## YWHAZ (14-3-3 protein zeta/delta) in Sus scrofa

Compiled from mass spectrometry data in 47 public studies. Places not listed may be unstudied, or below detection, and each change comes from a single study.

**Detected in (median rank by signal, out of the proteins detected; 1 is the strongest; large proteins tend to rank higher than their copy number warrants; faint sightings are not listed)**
- stomach pylorus: no. 14 of 3000 (1 study)
- lung: no. 19 of 4600 (1 study)
- stomach fundus: no. 16 of 2400 (1 study)
- pancreatic ductal organoids: no. 30 of 8300 (1 study)
- duodenum: no. 23 of 3500 (1 study)
- ileum: no. 23 of 3300 (1 study)
- proximal colon: no. 25 of 3500 (1 study)
- distal colon: no. 24 of 3200 (1 study)
- jejunum: no. 25 of 3500 (1 study)
- peripheral blood mononuclear cells: no. 25 of 2800 (1 study)
- jejunum (Sus scrofa domesticus with Porcine epidemic diarrhea virus): no. 17 of 1300 (1 study)
- IPEC-J2 cells: no. 24 of 2000 (1 study)
- cecum: no. 32 of 3500 (1 study)
- IPEC-J2 cells (Sus scrofa with Salmonella enterica): no. 25 of 2100 (1 study)
- jejunum: no. 21 of 1300 (1 study)
- right atrium: no. 70 of 5200 (1 study)
- breast: no. 47 of 2200 (1 study)
- artery: no. 48 of 2100 (1 study)
- left atrium: no. 77 of 5200 (1 study)
- small intestine submucosa: no. 41 of 1300 (1 study)
- endometrium: no. 82 of 5100 (1 study)
- airway leukocytes: no. 57 of 2400 (1 study)
- right ventricle: no. 98 of 5000 (1 study)
- lung lower lobe: no. 79 of 3200 (1 study)
- lung: no. 100 of 4200 (2 studies, 63 to 140)
- lung upper lobe: no. 88 of 2900 (1 study)
- left ventricle: no. 130 of 5000 (1 study)
- bladder urothelium: no. 41 of 490 (1 study)
- sperm: no. 74 of 1500 (2 studies, 60 to 87)
- sperm: no. 90 of 1700 (1 study)
- pituitary gland: no. 180 of 6400 (1 study)
- longissimus dorsi muscle: no. 190 of 5100 (1 study)
- heart: no. 140 of 2400 (1 study)
- heart left ventricle: no. 150 of 2400 (2 studies, 98 to 200)
- vocal fold: no. 130 of 1600 (1 study)
- pancreas: no. 280 of 6500 (2 studies, 120 to 440)
- blood plasma: no. 120 of 1000 (1 study)
- granulosa cells: no. 240 of 3700 (2 studies, 210 to 260)
- anterior pituitary cells: no. 340 of 6400 (1 study)
- liver: no. 270 of 3700 (2 studies, 110 to 440)
- fermented sausage (Sus scrofa with Lactococcus lactis): no. 210 of 1900 (1 study)
- articular cartilage: no. 120 of 520 (1 study)
- kidney: no. 310 of 3300 (1 study)
- skeletal muscle: no. 320 of 1900 (2 studies, 310 to 330)
- glomerulus: no. 280 of 1400 (1 study)
- oocytes: no. 320 of 1700 (1 study)
- skeletal muscle: no. 380 of 780 (1 study)

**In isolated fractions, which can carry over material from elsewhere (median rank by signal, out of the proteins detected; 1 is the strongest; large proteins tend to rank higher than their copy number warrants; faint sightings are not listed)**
- small intestine, extracellular matrix: no. 18 of 700 (1 study)
- small intestine, decellularized extracellular matrix: no. 19 of 320 (1 study)
- artery, decellularized extracellular matrix: no. 65 of 2400 (1 study)
- stomach, extracellular matrix: no. 32 of 560 (1 study)
- oviductal fluid, extracellular vesicles: no. 22 of 180 (1 study)
- seminal plasma, extracellular vesicles: no. 69 of 1500 (4 studies, 21 to 110)
- kidney, cytosol: no. 85 of 1600 (1 study)
- stomach, decellularized extracellular matrix: no. 65 of 310 (1 study)
- gastric parietal cells, tubulovesicles: no. 190 of 2400 (1 study)
- gastric parietal cells, stimulation-associated vesicles: no. 200 of 2400 (1 study)
- breast, decellularized extracellular matrix: no. 150 of 1300 (1 study)
- liver, cytosol: no. 170 of 1300 (1 study)
- liver, microsomes: no. 230 of 1600 (1 study)
- liver, microsomes: no. 460 of 1800 (1 study)

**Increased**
- abdominal sepsis with early APRV vs sham laparotomy [blood plasma of female Yorkshire pigs depleted of abundant proteins, 36 h into the experiment]: 2.4-fold (n=4)
- Duchenne muscular dystrophy model (DMD exon 52 deletion) vs wild type [skeletal muscle (tibialis cranialis) of 3.5-month-old pigs]: 1.8-fold (n=3)

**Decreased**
- 6 months vs 0 months old, large-body Lijiang pigs [longissimus dorsi muscle of large-body Lijiang pigs]: 3-fold (n=3)
- 6 months vs 0 months old, small-body Lijiang pigs [longissimus dorsi muscle of small-body Lijiang pigs]: 2.7-fold (n=3)
- adult pig vs piglet source tissue [decellularized stomach extracellular matrix from pigs]: 2.5-fold (n=3)